# Obscurin (Obscn) in Mus musculus [A2AAJ9]

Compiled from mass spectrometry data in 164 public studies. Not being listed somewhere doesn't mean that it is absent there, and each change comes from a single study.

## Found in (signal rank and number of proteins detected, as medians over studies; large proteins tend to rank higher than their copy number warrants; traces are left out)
* diaphragm — #15 of 6100 (1 study)
* flexor digitorum brevis muscle — #12 of 1700 (1 study)
* muscle — #26 of 3500 (3 studies, 25 to 40)
* triceps brachii muscle — #62 of 2000 (1 study)
* extensor digitorum longus muscle — #84 of 3400 (2 studies, 15 to 150)
* quadriceps muscle — #97 of 3100 (3 studies, 25 to 1000)
* skeletal muscle fibers — #79 of 1500 (3 studies, 73 to 84)
* rectus femoris muscle — #120 of 2700 (1 study)
* soleus muscle — #150 of 3500 (8 studies, middle half 97 to 220)
* heart left ventricle — #140 of 2200 (7 studies, 18 to 300)
* plantaris muscle — #51 of 300 (1 study)
* muscle-tendon junction — #180 of 3400 (1 study)
* left atrium — #250 of 5300 (2 studies, 130 to 370)
* right atrium — #260 of 5500 (2 studies, 120 to 410)
* gastrocnemius muscle — #170 of 2300 (8 studies, middle half 150 to 220)
* skeletal muscle — #220 of 3200 (17 studies, middle half 58 to 310)
* tibialis anterior muscle — #220 of 1900 (4 studies, 68 to 230)
* left ventricle — #350 of 4700 (6 studies, 42 to 670)
* heart — #310 of 3400 (36 studies, middle half 130 to 500)
* embryonic cerebral cortex — #450 of 5300 (1 study)
* cortical GFP-negative cells — #400 of 3900 (2 studies, 380 to 430)
* right ventricle — #480 of 4800 (4 studies, 220 to 690)
* cardiomyocytes — #300 of 1600 (4 studies, 55 to 440)
* bone marrow-derived macrophages (Mus musculus with Mycobacterium avium) — #430 of 2100 (1 study)
* cardiac outflow tract — #810 of 6200 (1 study)
* tendon — #590 of 3000 (2 studies, 380 to 810)
* frontal cortex — #730 of 4200 (1 study)
* medial prefrontal cortex — #700 of 2400 (1 study)
* aortic root — #710 of 2400 (1 study)
* thoracic aorta — #1400 of 7900 (1 study)
* heart infarct border zone — #920 of 2900 (1 study)
* cerebral cortex — #1600 of 5700 (4 studies, 380 to 4200)
* forearm bone — #1700 of 6400 (1 study)
* C2C12 myotubes — #1300 of 3600 (3 studies, 1100 to 1700)
* trachea — #830 of 1300 (1 study)
* muscle stem cells — #2100 of 6900 (1 study)
* stomach — #2300 of 7700 (2 studies, 2100 to 2500)
* lung — #2400 of 8200 (6 studies, 1000 to 5200)
* back skin — #1700 of 3600 (1 study)
* sciatic nerve — #2400 of 7200 (3 studies, 1200 to 4200)
* monocytic MDSCs — #1200 of 1900 (1 study)
* striatum — #2400 of 6700 (2 studies, 920 to 3900)
* brown adipose tissue — #2000 of 4500 (4 studies, 1100 to 3900)
* tail tendon — #1500 of 2300 (1 study)
* naive CD4+ T cells — #1800 of 3100 (1 study)
* bone marrow-derived macrophages — #2400 of 5200 (2 studies, 280 to 4500)
* primary myoblasts — #2500 of 4100 (1 study)
* epididymal white adipose tissue — #3000 of 6100 (2 studies, 2700 to 3300)
* forepaw — #2300 of 3500 (1 study)
* subcutaneous white adipose tissue — #3100 of 6100 (3 studies, 1900 to 4000)
* large intestine — #3700 of 7300 (1 study)
* colon — #4100 of 7400 (2 studies, 1700 to 6500)
* pelvis — #3800 of 6100 (1 study)
* iKras PDAC cells — #3500 of 5100 (1 study)
* dorsal root ganglion — #4500 of 7900 (3 studies, 3700 to 4800)

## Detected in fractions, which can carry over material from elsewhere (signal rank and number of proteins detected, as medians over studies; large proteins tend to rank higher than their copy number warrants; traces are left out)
* heart, decellularized extracellular matrix — #4 of 2600 (1 study)
* gastrocnemius muscle, soluble fraction — #41 of 4300 (1 study)
* heart, membranes — #55 of 4900 (1 study)
* heart left ventricle, soluble fraction — #62 of 3800 (1 study)
* triceps brachii muscle, myofibrillar fraction — #23 of 460 (1 study)
* skeletal muscle, insoluble fraction — #49 of 1800 (1 study)
* skeletal muscle, myofibrillar fraction — #51 of 1100 (1 study)
* skeletal muscle, cytosol — #65 of 1500 (1 study)
* hippocampus, synaptic membranes — #150 of 2900 (1 study)
* keratinocytes, culture medium — #93 of 330 (1 study)
* cerebellum, synaptic membranes — #360 of 3000 (1 study)
* skeletal muscle, integral membranes — #240 of 1100 (1 study)
* prefrontal cortex, synaptic membranes — #410 of 3100 (1 study)
* striatum, synaptic membranes — #400 of 3000 (1 study)
* heart, mitochondria — #400 of 2500 (2 studies, 260 to 540)
* dermal microvascular endothelial cells, extracellular vesicles — #500 of 3300 (1 study)
* skeletal muscle, soluble fraction — #590 of 3100 (1 study)
* brown adipose tissue, mitochondria — #860 of 4300 (1 study)
* liver, membranes — #980 of 3500 (1 study)

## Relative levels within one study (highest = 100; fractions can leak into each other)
* skeletal muscle 100, heart 28, kidney 16, cerebellum 14, down to telencephalon 5
* brain 100, kidney 13, liver 11
* skeletal muscle 100, heart 48, subcutaneous white adipose tissue 13, stomach 11, down to brain 3
* sciatic nerve 100, paw skin 26, dorsal root ganglion 10

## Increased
* serum/LIF steady state vs 2iL ground state — mouse E14Tg2a embryonic stem cells — 1.7-fold (n=3)
* epiblast-like stem cells (72 h) vs 2iL ground state — mouse E14Tg2a embryonic stem cells — 2.4-fold (n=3)
* 2iL to serum/LIF for 1 day vs 2iL — mouse E14Tg2a embryonic stem cells — 2-fold (n=3)
* 2iL to serum/LIF for 3 days vs 2iL — mouse E14Tg2a embryonic stem cells — 2-fold (n=3)
* 2iL to serum/LIF for 7 days vs 2iL — mouse E14Tg2a embryonic stem cells — 2-fold (n=3)
* Rbm20 R636Q knock-in vs wild type — NP-40 soluble fraction of left ventricles of 14-17 week old mice — 1.4-fold (n=6)
* 32 °C vs 37 °C, both in 350 mOsm/l medium — quiescent primary lung fibroblasts from mice, grown to confluence in culture — 1.5-fold (n=2)
* ERK inhibitor (24 h) vs DMSO — primary myoblasts isolated from mouse gastrocnemius muscle and expanded in culture — 7.4-fold (n=3)

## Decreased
* T-cadherin siRNA vs control siRNA — C2C12 mouse myotubes — 1.7-fold (n=4)
* sorafenib vs DMSO — C2C12 mouse myotubes — 2.4-fold (n=3)
* DSS colitis day 80 vs healthy — decellularized extracellular matrix of colon from mice — quantified only in healthy (n=5)
* COX10 knockout vs wild type — gastrocnemius muscle of adult male mice — 1.7-fold (n=3)
* Ssbp1 knockout vs control — ultrapure mitochondria isolated from hearts of 17-week-old mice — 3.3-fold (n=5)

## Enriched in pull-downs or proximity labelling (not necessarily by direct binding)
* FLNc d18-21 pull-down vs FLNc d1-3 pull-down — pull-downs with recombinant human FLNc domains from lysates of differentiated mouse C2 myotubes — 18-fold (n=5)
* titin-BioID knock-in vs wild type — streptavidin pull-downs from quadriceps muscle of adult mice — 2.5-fold (n=3)
* wild-type Cplx4 peptide pull-down vs SNARE-binding-deficient mutant Cplx4 peptide pull-down — Cplx4 peptide affinity purifications from detergent extracts of adult mouse retina — 3.7-fold (n=6, technical repeats)

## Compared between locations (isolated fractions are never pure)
* cerebellum vs hippocampus, males — Mus musculus synaptic membranes — 1.8-fold lower (n=4)
* GFP-positive interneurons vs GFP-negative cells, both from sham mice — Mus musculus — 1.8-fold lower (n=6)
* heart vs skeletal muscle — Mus musculus — 2.7-fold lower (n=4)
* kidney vs brain — Mus musculus — 7.8-fold lower (n=2)
* liver vs brain — Mus musculus — 8.9-fold lower (n=2)
* type IIx vs type I fibers — myosin-heavy-chain-immunolabeled, laser-microdissected skeletal muscle fibers from soleus and tibialis anterior of wild-type mice — 1.5-fold lower (n=13)
* tendon vs muscle-tendon junction — soleus muscle of mice, dissected into parts — 2.9-fold lower (n=4)

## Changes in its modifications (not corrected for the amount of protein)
* S4960 phosphorylation (A2AAJ9): enalapril and metoprolol vs saline, in sham-operated mice — left ventricle tissue of adult mice — 3.5-fold lower (n=6)
* S4960 phosphorylation (A2AAJ9): compound 258 (2 h) vs vehicle (2 h) — muscle bundles of mice — 17-fold higher (n=5)
* S5699 phosphorylation (A2AAJ9): compound 258 (2 h) vs vehicle (2 h) — muscle bundles of mice — 1.5-fold higher (n=5)
* S5699 phosphorylation (A2AAJ9): compound 258 (30 min) vs vehicle (30 min) — muscle bundles of mice — 1.9-fold higher (n=5)
* T5752 phosphorylation (A2AAJ9): ErbB2 knock-in with ERRα knockout vs wild type — hearts of 15-week-old male FVB mice — 1.8-fold higher (n=5)